## 3-Aminoisobutanoic acid

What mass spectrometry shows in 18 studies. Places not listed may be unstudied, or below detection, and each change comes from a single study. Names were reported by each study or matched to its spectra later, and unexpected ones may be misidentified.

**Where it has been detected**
• liver (Mus musculus) | 3 studies
• feces (Homo sapiens) | 1 study
• blood plasma (Homo sapiens) | 1 study
• blood serum (Homo sapiens) | 1 study
• ICC21 cells (Homo sapiens) | 1 study
• left ventricle (Homo sapiens) | 1 study
• lymphoblastoid cell lines (Homo sapiens) | 1 study
• neural progenitor cells (Homo sapiens) | 1 study
• iPSC-derived neural progenitor cells (Homo sapiens) | 1 study
• iPSC-derived forebrain neurons (Homo sapiens) | 1 study
• embryo (Hordeum vulgare) | 1 study
• feces (Mus musculus) | 1 study
• urine (Mus musculus) | 1 study
• cerebral cortex (Mus musculus) | 1 study
• dorsal root ganglion (Mus musculus) | 1 study
• bone marrow-derived macrophages (Mus musculus) | 1 study
• kidney (Mus musculus) | 1 study
• bone mesenchymal stem cells (Rattus norvegicus) | 1 study
• cultured cells (Trypanosoma brucei brucei) | 1 study
• seed (Vigna unguiculata) | 1 study

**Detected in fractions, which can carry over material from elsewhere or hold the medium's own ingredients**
• leaf, apoplastic fluid (Arabidopsis thaliana) | 1 study

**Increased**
• cerebral cortex of 6-9 week old mice | 24 h fasting vs fed, in neuron-specific Depdc5 knockout mice | 3.1× (n=10)
• seeds of cowpea (Vigna unguiculata) | germinated 24 h (30 °C, 6 h light, 110% water) vs soaked 5 h | 350000× (n=3)
• seeds of cowpea (Vigna unguiculata) | 35 °C vs 25 °C germination, both dark and 80% water | 4.6× (n=3)

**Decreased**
• primary bone mesenchymal stem cells of young male rats cultured on titanium substrates | BPTES@MNT/PGA-coated titanium vs plain titanium | 2.3× (n=3)
• iPSC-derived forebrain excitatory neurons differentiated in culture for 4 weeks | Fragile X syndrome vs CRISPR-corrected isogenic control | 2.8× (n=5)
• urine of fasted male mice | Ndufs4 knockout vs wild type | 1.9× (n=25)